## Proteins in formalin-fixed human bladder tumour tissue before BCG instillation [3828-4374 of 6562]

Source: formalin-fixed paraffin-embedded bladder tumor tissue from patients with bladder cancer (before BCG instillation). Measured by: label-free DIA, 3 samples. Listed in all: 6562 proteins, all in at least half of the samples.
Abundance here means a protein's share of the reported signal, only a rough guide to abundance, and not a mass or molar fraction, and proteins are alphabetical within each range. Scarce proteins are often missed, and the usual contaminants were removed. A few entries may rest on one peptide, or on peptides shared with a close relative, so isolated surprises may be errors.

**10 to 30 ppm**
ACOT11 (Acyl-coenzyme A thioesterase 11); ADAM15 (Disintegrin and metalloproteinase domain-containing protein 15); ADGRE5 (Adhesion G protein-coupled receptor E5); ADNP (Activity-dependent neuroprotector homeobox protein); AFG2B (ATPase family gene 2 protein homolog B); AFM (Afamin); AGPAT3 (1-acyl-sn-glycerol-3-phosphate acyltransferase gamma); AIF1 (Allograft inflammatory factor 1); AK4 (Adenylate kinase 4, mitochondrial); AKAP1 (A-kinase anchor protein 1, mitochondrial); AKAP17A (A-kinase anchor protein 17A); AKT2 (RAC-beta serine/threonine-protein kinase); ANG (Angiogenin); ANKRD13A (Ankyrin repeat domain-containing protein 13A); ANKRD17 (Ankyrin repeat domain-containing protein 17); ANKZF1 (tRNA endonuclease ANKZF1); ANO6 (Anoctamin-6); APOBEC3F (DNA dC->dU-editing enzyme APOBEC-3F); APOBR (Apolipoprotein B receptor); APOC2 (Apolipoprotein C-II); APP (Amyloid-beta precursor protein); APPL2 (DCC-interacting protein 13-beta).
ARFGEF3 (Brefeldin A-inhibited guanine nucleotide-exchange protein 3); ARHGAP27 (Rho GTPase-activating protein 27); ARHGEF16 (Rho guanine nucleotide exchange factor 16); ARL2BP (ADP-ribosylation factor-like protein 2-binding protein); ARRDC1 (Arrestin domain-containing protein 1); ASF1A (Histone chaperone ASF1A); ATG5 (Autophagy protein 5); ATP2A3 (Sarcoplasmic/endoplasmic reticulum calcium ATPase 3); ATP5F1E/ATP5F1EP2 (ATP synthase F(1) complex subunit epsilon, mitochondrial); ATPAF2 (ATP synthase mitochondrial F1 complex assembly factor 2); ATXN7L3B (Ataxin-7-like protein 3B); AUH (Methylglutaconyl-CoA hydratase, mitochondrial); AVL9 (Late secretory pathway protein AVL9 homolog); B3GAT3 (Galactosylgalactosylxylosylprotein 3-beta-glucuronosyltransferase 3); BASP1 (Brain acid soluble protein 1); BCAR1 (Breast cancer anti-estrogen resistance protein 1); BCL10 (B-cell lymphoma/leukemia 10); BET1 (BET1 homolog); BET1L (BET1-like protein); BICDL2 (BICD family-like cargo adapter 2); BLOC1S1 (Biogenesis of lysosome-related organelles complex 1 subunit 1); BOP1 (Ribosome biogenesis protein BOP1).
BORCS5 (BLOC-1-related complex subunit 5); BRCC3 (Lys-63-specific deubiquitinase BRCC36); BSCL2 (Seipin); BST2 (Bone marrow stromal antigen 2); BTAF1 (TATA-binding protein-associated factor 172); C2 (Complement C2); C4BPB (C4b-binding protein beta chain); C5 (Complement C5); CA4 (Carbonic anhydrase 4); CACNA2D1 (Voltage-dependent calcium channel subunit alpha-2/delta-1); CARMIL1 (F-actin-uncapping protein LRRC16A); CBL (E3 ubiquitin-protein ligase CBL); CBR4 (3-oxoacyl-[acyl-carrier-protein] reductase); CBX5 (Chromobox protein homolog 5); CC2D1B (Coiled-coil and C2 domain-containing protein 1B); CCDC127 (Coiled-coil domain-containing protein 127); CCDC134 (Coiled-coil domain-containing protein 134); CD177 (CD177 antigen); CD46 (Membrane cofactor protein); CD55 (Complement decay-accelerating factor); CD68 (Macrosialin); CDC23 (Cell division cycle protein 23 homolog).
CDC27 (Cell division cycle protein 27 homolog); CDC42BPG (Serine/threonine-protein kinase MRCK gamma); CDC42EP4 (Cdc42 effector protein 4); CDCP1 (CUB domain-containing protein 1); CEACAM1 (Cell adhesion molecule CEACAM1); CEMIP2 (Cell surface hyaluronidase CEMIP2); CEP170B (Centrosomal protein of 170 kDa protein B); CHAMP1 (Chromosome alignment-maintaining phosphoprotein 1); CHID1 (Chitinase domain-containing protein 1); CHMP4A (Charged multivesicular body protein 4a); CIBAR2 (CBY1-interacting BAR domain-containing protein 2); CLASP2 (CLIP-associating protein 2); CLDN7 (Claudin-7); CLPTM1L (Lipid scramblase CLPTM1L); CLPX (ATP-dependent clpX-like chaperone, mitochondrial); CMPK2 (UMP-CMP kinase 2, mitochondrial); CMTR1 (Cap-specific mRNA (nucleoside-2'-O-)-methyltransferase 1); CNOT8 (CCR4-NOT transcription complex subunit 8); CNPY3 (Protein canopy homolog 3); COBLL1 (Cordon-bleu protein-like 1); COG1 (Conserved oligomeric Golgi complex subunit 1); COG5 (Conserved oligomeric Golgi complex subunit 5).
COL7A1 (Collagen alpha-1(VII) chain); COQ3 (Ubiquinone biosynthesis O-methyltransferase, mitochondrial); COQ5 (2-methoxy-6-polyprenyl-1,4-benzoquinol methylase, mitochondrial); COQ7 (NADPH-dependent 3-demethoxyubiquinone 3-hydroxylase, mitochondrial); COQ8A (Atypical kinase COQ8A, mitochondrial); COQ9 (Ubiquinone biosynthesis protein COQ9, mitochondrial); COX7A1 (Cytochrome c oxidase subunit 7A1, mitochondrial); COX7B (Cytochrome c oxidase subunit 7B, mitochondrial); COX7C (Cytochrome c oxidase subunit 7C, mitochondrial); CRELD1 (Protein disulfide isomerase CRELD1); CRH (Corticoliberin); CRYZL1 (Quinone oxidoreductase-like protein 1); CSPG4 (Chondroitin sulfate proteoglycan 4); CSRP2 (Cysteine and glycine-rich protein 2); CTU2 (Cytoplasmic tRNA 2-thiolation protein 2); CWC22 (Pre-mRNA-splicing factor CWC22 homolog); CXCL13 (C-X-C motif chemokine 13); CYB561D2 (Transmembrane reductase CYB561D2); CYFIP2 (Cytoplasmic FMR1-interacting protein 2); CYP1A1 (Cytochrome P450 1A1); DAPK3 (Death-associated protein kinase 3); DCUN1D5 (DCN1-like protein 5).
DENND2D (DENN domain-containing protein 2D); DGLUCY (D-glutamate cyclase, mitochondrial); DHODH (Dihydroorotate dehydrogenase (quinone), mitochondrial); DHRS11 (Dehydrogenase/reductase SDR family member 11); DHRS13 (Dehydrogenase/reductase SDR family member 13); DHX38 (Pre-mRNA-splicing factor ATP-dependent RNA helicase PRP16); DIMT1 (Dimethyladenosine transferase); DNAJC17 (DnaJ homolog subfamily C member 17); DOCK8 (Dedicator of cytokinesis protein 8); DOK2 (Docking protein 2); DOP1B (Protein DOP1B); DPCD (Protein DPCD); DPP9 (Dipeptidyl peptidase 9); DSC2 (Desmocollin-2); DTNBP1 (Dysbindin); DUOX2 (Dual oxidase 2); DYSF (Dysferlin); ECSIT (Evolutionarily conserved signaling intermediate in Toll pathway, mitochondrial); EED (Polycomb protein EED); EIF1B (Eukaryotic translation initiation factor 1b); ELF1 (ETS-related transcription factor Elf-1); ELMO1 (Engulfment and cell motility protein 1).
ELMO3 (Engulfment and cell motility protein 3); ELOVL5 (Very long chain fatty acid elongase 5); EMC8 (ER membrane protein complex subunit 8); EPCAM (Epithelial cell adhesion molecule); EPS8 (Epidermal growth factor receptor kinase substrate 8); ERLEC1 (Endoplasmic reticulum lectin 1); ETFDH (Electron transfer flavoprotein-ubiquinone oxidoreductase, mitochondrial); EXOC4 (Exocyst complex component 4); EXOC5 (Exocyst complex component 5); EXOC8 (Exocyst complex component 8); EXOSC1 (Exosome complex component CSL4); EXOSC10 (Exosome complex component 10); F12 (Coagulation factor XII); F8A1 (40-kDa huntingtin-associated protein); FAAH (Fatty-acid amide hydrolase 1); FABP7 (Fatty acid-binding protein, brain); FAM120B (Constitutive coactivator of peroxisome proliferator-activated receptor gamma); FAM174B (Membrane protein FAM174B); FAM241B (Protein FAM241B); FAM3B (Protein FAM3B); FARS2 (Phenylalanine--tRNA ligase, mitochondrial); FBXL8 (F-box/LRR-repeat protein 8).
FBXO2 (F-box only protein 2); FBXO6 (F-box only protein 6); FCSK (L-fucose kinase); FNDC3A (Fibronectin type-III domain-containing protein 3A); FRY (Protein furry homolog); FRYL (Protein furry homolog-like); FTO (Alpha-ketoglutarate-dependent dioxygenase FTO); FUNDC2 (FUN14 domain-containing protein 2); GABARAPL2 (Gamma-aminobutyric acid receptor-associated protein-like 2); GABPB1 (GA-binding protein subunit beta-1); GALNT12 (Polypeptide N-acetylgalactosaminyltransferase 12); GALNT4 (Polypeptide N-acetylgalactosaminyltransferase 4); GDA (Guanine deaminase); GDE1 (Glycerophosphodiester phosphodiesterase 1); GDPGP1 (GDP-D-glucose phosphorylase 1); GGACT (Gamma-glutamylaminecyclotransferase); GGT3P/GGT1 (Putative glutathione hydrolase 3 proenzyme); GGT6 (Glutathione hydrolase 6); GLDC (Glycine dehydrogenase (decarboxylating), mitochondrial); GLMN (Glomulin); GLMP (Glycosylated lysosomal membrane protein); GLS (Glutaminase kidney isoform, mitochondrial).
GNAI1 (Guanine nucleotide-binding protein G(i) subunit alpha-1); GNB4 (Guanine nucleotide-binding protein subunit beta-4); GOLGA4 (Golgin subfamily A member 4); GOLGB1 (Golgin subfamily B member 1); GOSR2 (Golgi SNAP receptor complex member 2); GPC6 (Glypican-6); GPR15LG (Protein GPR15LG); GPRC5A (Retinoic acid-induced protein 3); GPRC5C (G-protein coupled receptor family C group 5 member C); GPSM3 (G-protein-signaling modulator 3); GPX8 (Probable glutathione peroxidase 8); GRHL1 (Grainyhead-like protein 1 homolog); GSTM5 (Glutathione S-transferase Mu 5); GSTT1 (Glutathione S-transferase theta-1); GTF2E1 (General transcription factor IIE subunit 1); GTF3C4 (General transcription factor 3C polypeptide 4); H2AX (Histone H2AX); H3-3A (Histone H3.3); HABP2 (Factor VII-activating protease); HDAC2 (Histone deacetylase 2); HDDC2 (5'-deoxynucleotidase HDDC2); HDGFL3 (Hepatoma-derived growth factor-related protein 3).
HEATR1 (HEAT repeat-containing protein 1); HLA-DMA (HLA class II histocompatibility antigen, DM alpha chain); HLA-DQB1 (HLA class II histocompatibility antigen, DQ beta 1 chain); HMGCS1 (Hydroxymethylglutaryl-CoA synthase, cytoplasmic); HNRNPLL (Heterogeneous nuclear ribonucleoprotein L-like); HPGDS (Hematopoietic prostaglandin D synthase); HRAS (GTPase HRas); HS2ST1 (Heparan sulfate 2-O-sulfotransferase 1); HSPA13 (Heat shock 70 kDa protein 13); HTT (Huntingtin); IFIH1 (Interferon-induced helicase C domain-containing protein 1); IFIT3 (Interferon-induced protein with tetratricopeptide repeats 3); IFIT5 (Interferon-induced protein with tetratricopeptide repeats 5); IFT25 (Intraflagellar transport protein 25 homolog); IGHV1-18 (Immunoglobulin heavy variable 1-18); IGLV2-14 (Immunoglobulin lambda variable 2-14); ILKAP (Integrin-linked kinase-associated serine/threonine phosphatase 2C); IMPA2 (Inositol monophosphatase 2); IMPACT (Protein IMPACT); IMUP (Immortalization up-regulated protein); INF2 (Inverted formin-2); INPP4A (Inositol polyphosphate-4-phosphatase type I A).
INTS11 (Integrator complex subunit 11); INTS13 (Integrator complex subunit 13); INTS5 (Integrator complex subunit 5); INTS8 (Integrator complex subunit 8); IPO8 (Importin-8); IQGAP2 (Ras GTPase-activating-like protein IQGAP2); IRAK4 (Interleukin-1 receptor-associated kinase 4); ISG20 (Interferon-stimulated gene 20 kDa protein); ISLR (Immunoglobulin superfamily containing leucine-rich repeat protein); ISY1 (Pre-mRNA-splicing factor ISY1 homolog); ITCH (E3 ubiquitin-protein ligase Itchy homolog); ITGAL (Integrin alpha-L); ITSN2 (Intersectin-2); JAGN1 (Protein jagunal homolog 1); JMJD6 (Bifunctional arginine demethylase and lysyl-hydroxylase JMJD6); KDM2A (Lysine-specific demethylase 2A); KIF11 (Kinesin-like protein KIF11); KIF1B (Kinesin-like protein KIF1B); KIF21A (Kinesin-like protein KIF21A); KIFBP (KIF-binding protein); KLC2 (Kinesin light chain 2); KRAS (GTPase KRas).
L1RE1 (LINE-1 retrotransposable element ORF1 protein); L2HGDH (L-2-hydroxyglutarate dehydrogenase, mitochondrial); LAGE3 (EKC/KEOPS complex subunit LAGE3); LARS2 (Leucine--tRNA ligase, mitochondrial); LBP (Lipopolysaccharide-binding protein); LGALS8 (Galectin-8); LHPP (Phospholysine phosphohistidine inorganic pyrophosphate phosphatase); LIG1 (DNA ligase 1); LIMCH1 (LIM and calponin homology domains-containing protein 1); LIPA (Lysosomal acid lipase/cholesteryl ester hydrolase); LITAF (Lipopolysaccharide-induced tumor necrosis factor-alpha factor); LTBP4 (Latent-transforming growth factor beta-binding protein 4); LY75 (Lymphocyte antigen 75); LYSMD2 (LysM and putative peptidoglycan-binding domain-containing protein 2); MACF1 (Microtubule-actin cross-linking factor 1, isoforms 1/2/3/4/5); MAD2L1 (Mitotic spindle assembly checkpoint protein MAD2A); MAGEA9 (Melanoma-associated antigen 9); MAGED1 (Melanoma-associated antigen D1); MAN2A1 (Alpha-mannosidase 2); MAP1B (Microtubule-associated protein 1B); MAP2K4 (Dual specificity mitogen-activated protein kinase kinase 4); MAPKAPK2 (MAP kinase-activated protein kinase 2).
MARK3 (MAP/microtubule affinity-regulating kinase 3); MAU2 (MAU2 chromatid cohesion factor homolog); MBD1 (Methyl-CpG-binding domain protein 1); METTL1 (tRNA (guanine-N(7)-)-methyltransferase); METTL13 (eEF1A lysine and N-terminal methyltransferase); METTL14 (N(6)-adenosine-methyltransferase non-catalytic subunit METTL14); MFSD1 (Lysosomal dipeptide transporter MFSD1); MICOS13 (MICOS complex subunit MIC13); MID1 (E3 ubiquitin-protein ligase Midline-1); MIPEP (Mitochondrial intermediate peptidase); MLKL (Mixed lineage kinase domain-like protein); MLYCD (Malonyl-CoA decarboxylase, mitochondrial); MMAA (Methylmalonic aciduria type A protein, mitochondrial); MMP23B (Matrix metalloproteinase-23); MOB2 (MOB kinase activator 2); MPI (Mannose-6-phosphate isomerase); MRPL14 (Large ribosomal subunit protein uL14m); MRPL3 (Large ribosomal subunit protein uL3m); MRPL53 (Large ribosomal subunit protein mL53); MRPS12 (Small ribosomal subunit protein uS12m); MRPS14 (Small ribosomal subunit protein uS14m); MRPS26 (Small ribosomal subunit protein mS26).
MRPS31 (Small ribosomal subunit protein mS31); MT-ATP8 (ATP synthase F(0) complex subunit 8); MT-ND1 (NADH-ubiquinone oxidoreductase chain 1); MT-ND4 (NADH-ubiquinone oxidoreductase chain 4); MT-ND5 (NADH-ubiquinone oxidoreductase chain 5); MTMR14 (Phosphatidylinositol-3,5-bisphosphate 3-phosphatase MTMR14); MUC20 (Mucin-20); MYBBP1A (Myb-binding protein 1A); MYEF2 (Myelin expression factor 2); MYO18A (Unconventional myosin-XVIIIa); MYO9B (Unconventional myosin-IXb); NAT10 (RNA cytidine acetyltransferase); NAXD (ATP-dependent (S)-NAD(P)H-hydrate dehydratase); NBEAL2 (Neurobeachin-like protein 2); NCDN (Neurochondrin); NDRG3 (Protein NDRG3); NDUFA7 (NADH dehydrogenase [ubiquinone] 1 alpha subcomplex subunit 7); NDUFAF4 (NADH dehydrogenase [ubiquinone] 1 alpha subcomplex assembly factor 4); NEGR1 (Neuronal growth regulator 1); NEK9 (Serine/threonine-protein kinase Nek9); NEMF (Ribosome quality control complex subunit NEMF); NFKBIB (NF-kappa-B inhibitor beta).
NFKBIE (NF-kappa-B inhibitor epsilon); NFXL1 (NF-X1-type zinc finger protein NFXL1); NFYA (Nuclear transcription factor Y subunit alpha); NMRAL1 (NmrA-like family domain-containing protein 1); NOC2L (Nucleolar complex protein 2 homolog); NOC4L (Nucleolar complex protein 4 homolog); NOP53 (Ribosome biogenesis protein NOP53); NOSIP (Nitric oxide synthase-interacting protein); NR2F6 (Nuclear receptor subfamily 2 group F member 6); NT5C3A (Cytosolic 5'-nucleotidase 3A); NT5DC1 (5'-nucleotidase domain-containing protein 1); NUB1 (NEDD8 ultimate buster 1); NUDCD2 (NudC domain-containing protein 2); NUDCD3 (NudC domain-containing protein 3); NUDT8 (Mitochondrial coenzyme A diphosphatase NUDT8); NUFIP2 (FMR1-interacting protein NUFIP2); NUP188 (Nucleoporin NUP188); NXF1 (Nuclear RNA export factor 1); NXN (Nucleoredoxin); OASL (2'-5'-oligoadenylate synthase-like protein); OGFOD3 (2-oxoglutarate and iron-dependent oxygenase domain-containing protein 3); OGT (UDP-N-acetylglucosamine--peptide N-acetylglucosaminyltransferase 110 kDa subunit).
OLFML1 (Olfactomedin-like protein 1); P4HA2 (Prolyl 4-hydroxylase subunit alpha-2); PAPOLA (Poly(A) polymerase alpha); PARL (Presenilin-associated rhomboid-like protein, mitochondrial); PARP10 (Protein mono-ADP-ribosyltransferase PARP10); PATL1 (Protein PAT1 homolog 1); PCID2 (PCI domain-containing protein 2); PDCD2L (Programmed cell death protein 2-like); PDK1 ([Pyruvate dehydrogenase (acetyl-transferring)] kinase isozyme 1, mitochondrial); PDLIM2 (PDZ and LIM domain protein 2); PDXP (Chronophin); PET100 (Protein PET100 homolog, mitochondrial); PEX3 (Peroxisomal biogenesis factor 3); PHAF1 (Phagosome assembly factor 1); PHF14 (PHD finger protein 14); PHF23 (PHD finger protein 23); PHKB (Phosphorylase b kinase regulatory subunit beta); PIEZO2 (Piezo-type mechanosensitive ion channel component 2); PIK3C3 (Phosphatidylinositol 3-kinase catalytic subunit type 3); PIK3R4 (Phosphoinositide 3-kinase regulatory subunit 4); PIP4P1 (Type 1 phosphatidylinositol 4,5-bisphosphate 4-phosphatase); PISD (Phosphatidylserine decarboxylase proenzyme, mitochondrial).
PLN (Phospholamban); PLRG1 (Pleiotropic regulator 1); PLSCR3 (Phospholipid scramblase 3); POGLUT1 (Protein O-glucosyltransferase 1); POGZ (Pogo transposable element with ZNF domain); POLE3 (DNA polymerase epsilon subunit 3); POLE4 (DNA polymerase epsilon subunit 4); POLR1D (DNA-directed RNA polymerases I and III subunit RPAC2); POLR2I (DNA-directed RNA polymerase II subunit RPB9); POLR3C (DNA-directed RNA polymerase III subunit RPC3); POLR3F (DNA-directed RNA polymerase III subunit RPC6); PPBP (Platelet basic protein); PPP1R3D (Protein phosphatase 1 regulatory subunit 3D); PPP6R1 (Serine/threonine-protein phosphatase 6 regulatory subunit 1); PPWD1 (Peptidylprolyl isomerase domain and WD repeat-containing protein 1); PRKCI (Protein kinase C iota type); PROM2 (Prominin-2); PROS1 (Vitamin K-dependent protein S); PRR15 (Proline-rich protein 15); PRXL2B (Prostamide/prostaglandin F synthase); PSAT1 (Phosphoserine aminotransferase); PSME4 (Proteasome activator complex subunit 4).
PSMG2 (Proteasome assembly chaperone 2); PSPH (Phosphoserine phosphatase); PTPRJ (Receptor-type tyrosine-protein phosphatase eta); PTPRK (Receptor-type tyrosine-protein phosphatase kappa); PTPRM (Receptor-type tyrosine-protein phosphatase mu); PTRHD1 (Putative peptidyl-tRNA hydrolase PTRHD1); QTRT2 (Queuine tRNA-ribosyltransferase accessory subunit 2); RAB24 (Ras-related protein Rab-24); RABEP1 (Rab GTPase-binding effector protein 1); RABGAP1 (Rab GTPase-activating protein 1); RAC3 (Ras-related C3 botulinum toxin substrate 3); RAMAC (RNA guanine-N7 methyltransferase activating subunit); RAP1GDS1 (Rap1 GTPase-GDP dissociation stimulator 1); RARS2 (Probable arginine--tRNA ligase, mitochondrial); RASA1 (Ras GTPase-activating protein 1); RBFOX2 (RNA binding protein fox-1 homolog 2); RBM10 (RNA-binding protein 10); RBM12B (RNA-binding protein 12B); RBM15B (Putative RNA-binding protein 15B); RBM26 (RNA-binding protein 26); RBM4 (RNA-binding protein 4); RCE1 (CAAX prenyl protease 2).
RCOR1 (REST corepressor 1); REEP3 (Receptor expression-enhancing protein 3); REPS1 (RalBP1-associated Eps domain-containing protein 1); RETN (Resistin); RGS19 (Regulator of G-protein signaling 19); RHBDD2 (Rhomboid domain-containing protein 2); RILP (Rab-interacting lysosomal protein); RING1 (E3 ubiquitin-protein ligase RING1); RMC1 (Regulator of MON1-CCZ1 complex); RNASEH2A (Ribonuclease H2 subunit A); RNF114 (E3 ubiquitin-protein ligase RNF114); RNF181 (E3 ubiquitin-protein ligase RNF181); RNF185 (E3 ubiquitin-protein ligase RNF185); RNF40 (E3 ubiquitin-protein ligase BRE1B); RNF7 (RING-box protein 2); ROCK2 (Rho-associated protein kinase 2); RPAP3 (RNA polymerase II-associated protein 3); RPRD2 (Regulation of nuclear pre-mRNA domain-containing protein 2); RPS6KA4 (Ribosomal protein S6 kinase alpha-4); RPTOR (Regulatory-associated protein of mTOR); RRM1 (Ribonucleoside-diphosphate reductase large subunit); RRP12 (RRP12-like protein).
RSRC2 (Arginine/serine-rich coiled-coil protein 2); RTKN (Rhotekin); RWDD4 (RWD domain-containing protein 4); SAP30BP (SAP30-binding protein); SCAMP4 (Secretory carrier-associated membrane protein 4); SEL1L (Protein sel-1 homolog 1); SELENOF (Selenoprotein F); SENP3 (Sentrin-specific protease 3); SEPHS2 (Selenide, water dikinase 2); SERPINA5 (Plasma serine protease inhibitor); SERPINA6 (Corticosteroid-binding globulin); SHKBP1 (SH3KBP1-binding protein 1); SIL1 (Nucleotide exchange factor SIL1); SKIC3 (Superkiller complex protein 3); SLAIN2 (SLAIN motif-containing protein 2); SLC12A9 (Solute carrier family 12 member 9); SLC1A3 (Excitatory amino acid transporter 1); SLC33A1 (Acetyl-coenzyme A transporter 1); SLC41A1/SLC41A3/SLC41A2 (Solute carrier family 41 member 1); SLC52A2 (Solute carrier family 52, riboflavin transporter, member 2); SLC7A1 (High affinity cationic amino acid transporter 1); SLC7A5 (Large neutral amino acids transporter small subunit 1).
SLIT1 (Slit homolog 1 protein); SLX9 (Ribosome biogenesis protein SLX9 homolog); SMG9 (Nonsense-mediated mRNA decay factor SMG9); SMPDL3B (Acid sphingomyelinase-like phosphodiesterase 3b); SNRNP27 (U4/U6.U5 small nuclear ribonucleoprotein 27 kDa protein); SNRPB2 (U2 small nuclear ribonucleoprotein B''); SNX7 (Sorting nexin-7); SPAG1 (Sperm-associated antigen 1); SPARC (SPARC); SPTLC2 (Serine palmitoyltransferase 2); SQSTM1 (Sequestosome-1); SSBP2/SSBP4/SSBP3 (Single-stranded DNA-binding protein 2); ST3GAL1 (CMP-N-acetylneuraminate-beta-galactosamide-alpha-2,3-sialyltransferase 1); STAG1 (Cohesin subunit SA-1); STBD1 (Starch-binding domain-containing protein 1); STK26 (Serine/threonine-protein kinase 26); STRN3 (Striatin-3); STX18 (Syntaxin-18); STX5 (Syntaxin-5); STX6 (Syntaxin-6); SUDS3 (Sin3 histone deacetylase corepressor complex component SDS3); SUN1 (SUN domain-containing protein 1).
SUOX (Sulfite oxidase, mitochondrial); SVIL (Supervillin); SYNE3 (Nesprin-3); SYNGR1 (Synaptogyrin-1); TACC1 (Transforming acidic coiled-coil-containing protein 1); TAF9B (Transcription initiation factor TFIID subunit 9B); TAOK3 (Serine/threonine-protein kinase TAO3); TBC1D10B (TBC1 domain family member 10B); TBC1D15 (TBC1 domain family member 15); TBC1D22A (TBC1 domain family member 22A); TBC1D5 (TBC1 domain family member 5); TBC1D9B (TBC1 domain family member 9B); TBCD (Tubulin-specific chaperone D); TBRG4 (FAST kinase domain-containing protein 4); TFCP2 (Alpha-globin transcription factor CP2); TG (Thyroglobulin); TGFB1 (Transforming growth factor beta-1 proprotein); THAP11 (THAP domain-containing protein 11); THOC1 (THO complex subunit 1); THUMPD3 (tRNA (guanine(6)-N(2))-methyltransferase THUMP3); TIMM17B (Mitochondrial import inner membrane translocase subunit Tim17-B); TIMM22 (Mitochondrial import inner membrane translocase subunit Tim22).
TMEM104 (Transmembrane protein 104); TMEM126A (Transmembrane protein 126A); TMEM19 (Transmembrane protein 19); TMEM230 (Transmembrane protein 230); TMEM238 (Transmembrane protein 238); TMEM59 (Transmembrane protein 59); TMEM63B (Mechanosensitive cation channel TMEM63B); TMEM65 (Transmembrane protein 65); TMEM9 (Proton-transporting V-type ATPase complex assembly regulator TMEM9); TOR4A (Torsin-4A); TPRN (Taperin); TRIM56 (E3 ubiquitin-protein ligase TRIM56); TRIP12 (E3 ubiquitin-protein ligase TRIP12); TRIP4 (Activating signal cointegrator 1); TRMT1 (tRNA (guanine(26)-N(2))-dimethyltransferase); TRMT6 (tRNA (adenine(58)-N(1))-methyltransferase non-catalytic subunit TRM6); TRPM4 (Transient receptor potential cation channel subfamily M member 4); TRPT1 (tRNA 2'-phosphotransferase 1); TSFM (Elongation factor Ts, mitochondrial); TSPAN13 (Tetraspanin-13); UBE2C (Ubiquitin-conjugating enzyme E2 C); UBE2G2 (Ubiquitin-conjugating enzyme E2 G2).
UBE2H (Ubiquitin-conjugating enzyme E2 H); UBE2J1 (Ubiquitin-conjugating enzyme E2 J1); UBE4B (Ubiquitin conjugation factor E4 B); UNC93B1 (Protein unc-93 homolog B1); UPK3B (Uroplakin-3b); UQCC2 (Ubiquinol-cytochrome c reductase complex assembly factor 2); USP11 (Ubiquitin carboxyl-terminal hydrolase 11); USP48 (Ubiquitin carboxyl-terminal hydrolase 48); UTRN (Utrophin); UXT (Protein UXT); VAC14 (Protein VAC14 homolog); VANGL1 (Vang-like protein 1); VAV2 (Guanine nucleotide exchange factor VAV2); VCPIP1 (Deubiquitinating protein VCPIP1); VILL (Villin-like protein); VKORC1L1 (Vitamin K epoxide reductase complex subunit 1-like protein 1); VMA12 (Vacuolar ATPase assembly protein VMA12); VMA22 (Vacuolar ATPase assembly protein VMA22); VPS26C (Vacuolar protein sorting-associated protein 26C); VPS33B (Vacuolar protein sorting-associated protein 33B); WBP2 (WW domain-binding protein 2); WDFY1 (WD repeat and FYVE domain-containing protein 1).
WDR55 (WD repeat-containing protein 55); WDR82 (WD repeat-containing protein 82); WDR91 (WD repeat-containing protein 91); WNK1 (Serine/threonine-protein kinase WNK1); XAB2 (Pre-mRNA-splicing factor SYF1); XDH (Xanthine dehydrogenase/oxidase); XRN1 (5'-3' exoribonuclease 1); YAP1 (Transcriptional coactivator YAP1); YIPF4 (Protein YIPF4); YIPF6 (Protein YIPF6); YTHDF2 (YTH domain-containing family protein 2); ZC3H14 (Zinc finger CCCH domain-containing protein 14); ZC3H7B (Zinc finger CCCH domain-containing protein 7B); ZDHHC5 (Palmitoyltransferase ZDHHC5); ZFAND6 (AN1-type zinc finger protein 6); ZNF512 (Zinc finger protein 512); ZNF622 (Cytoplasmic 60S subunit biogenesis factor ZNF622); ZNF638 (Zinc finger protein 638); ZNRF2 (E3 ubiquitin-protein ligase ZNRF2).